## Ces3b Carboxylesterase 3B in Mus musculus

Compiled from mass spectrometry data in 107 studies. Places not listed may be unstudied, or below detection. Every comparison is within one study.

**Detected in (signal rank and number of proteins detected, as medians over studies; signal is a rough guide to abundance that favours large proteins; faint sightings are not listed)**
- primary hepatocytes | no. 120 of 4900 (2 studies, 19 to 220)
- hepatocytes | no. 270 of 3900 (5 studies, 46 to 440)
- liver | no. 390 of 4500 (91 studies, middle half 220 to 800)
- quadriceps muscle | no. 1600 of 3100 (1 study)
- liver-recruited macrophages | no. 2200 of 4600 (1 study)
- liver sinusoidal endothelial cells | no. 3600 of 6500 (1 study)
- subcutaneous adipose tissue | no. 5300 of 8700 (1 study)
- visceral adipose tissue | no. 5700 of 8700 (1 study)

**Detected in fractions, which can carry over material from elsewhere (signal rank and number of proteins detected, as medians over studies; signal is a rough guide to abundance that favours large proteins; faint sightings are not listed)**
- primary hepatocytes, culture medium | no. 230 of 2900 (1 study)
- liver, mitochondria | no. 240 of 2200 (5 studies, 4 to 310)
- liver, cytoplasm | no. 640 of 6600 (1 study)
- liver, membranes | no. 530 of 3500 (1 study)

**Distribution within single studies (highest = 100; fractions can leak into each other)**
- liver 100, brain 9, kidney 8
- liver 100, brain 8, kidney 7
- liver 100

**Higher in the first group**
- NPLC0393 vs no NPLC0393, both with CCl4 — liver of male C57BL/6 mice — 2-fold (n=3)
- HPRT1 DsiRNA lipid nanoparticles vs no lipid nanoparticles, wild type — liver of mice — 1.7-fold (n=3)
- p62 T352A knock-in vs p62 wild type, both with hepatocyte Atg7 knockout — cytoplasmic fraction of livers from 3-month-old C57BL/6 mice — 5.6-fold
- treadmill exercise training vs sedentary, both on a high-fat diet — liver of mice — 2.1-fold (n=8)
- young plasma sEV injection vs PBS injection — spleen of 21-month-old male C57BL/6J mice — 1.9-fold (n=4)

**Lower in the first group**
- Lrrc58 siRNA B vs scramble siRNA — primary hepatocytes isolated from mouse liver, cultured — 1.5-fold (n=5)
- DEN-induced tumor vs saline-treated liver — mitochondria isolated from liver of adult C3H/HeJ mice — 2.5-fold (n=8)
- DEN-induced tumor vs nontumor tissue of DEN-treated mice — mitochondria isolated from liver of adult C3H/HeJ mice — 2.4-fold (n=9)
- Apc/Smad4 intestinal cancer cachexia vs wild-type littermates, females — liver of C57BL/6N-background mice — 1.9-fold (n=2)
- Apc/Smad4 intestinal cancer cachexia vs wild-type littermates, males — liver of C57BL/6N-background mice — 1.7-fold (n=2)
- SEKI melanoma xenograft cachexia vs tumour-free controls, males — liver of BALB/c nude mice — 1.5-fold (n=2)
- CCl4 vs olive oil control — liver of male C57BL/6 mice — 2.5-fold (n=3)
- MYC-driven hepatocellular carcinoma (MYC on) vs normal liver (MYC off) — liver of LAP-tTA/tetO-MYC mice — 4.1-fold (n=9)
- NRF1 knockout vs control — liver of adult C57BL/6 mice — 2.2-fold (n=12)
- hepatocyte Tsc1 knockout vs wild type — livers of adult female mice after 24 h fasting — 1.4-fold (n=4)
- hepatocyte Tsc1 knockout with RagA GTP vs wild type — livers of adult female mice after 24 h fasting — 3.7-fold (n=4)
- advanced NASH (fibrotic) vs normal — liver of mice — 1.5-fold (n=8)
- high-fat diet vs regular chow diet, 6 months — liver of Ldlr-deficient mice — 1.8-fold (n=6)
- liver-specific Lonp1 knockout vs wild type — liver of mice — quantified only in wild type (n=3)
- old (19-21 months) vs young adult (3-4 months) — liver of mice — 1.6-fold (n=5)
- hepatocyte-specific Atg7 knockout vs control — cytoplasmic fraction of livers from 3-month-old C57BL/6 mice — 3.2-fold
- C26 tumour-bearing cachexia vs PBS control, both vehicle-treated — liver of adult male CD2F1 mice — 1.6-fold (n=4)
- long-acting glucagon analogue vs vehicle, chow diet — liver of mice — 5.8-fold (n=4)
- high-fat diet vs low-fat diet — liver of mice — 1.5-fold (n=5)
- high-fat diet vs normal chow diet — liver of mice — 3-fold (n=8)

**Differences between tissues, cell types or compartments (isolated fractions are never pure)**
- lobule layer 8 vs lobule layer 1 — hepatocytes sorted by CD73 and E-cadherin from mouse liver — 1.7-fold higher (n=5)
- liver vs brain — Mus musculus — 11-fold higher (n=2)
- liver vs brain — Mus musculus — 13-fold higher (n=2)
- lung vs liver — Mus musculus membranes — quantified only in Liver untreated (n=3)
- lung vs liver, ZT10 — Mus musculus nuclear extract — quantified only in Liver ZT10 (n=3)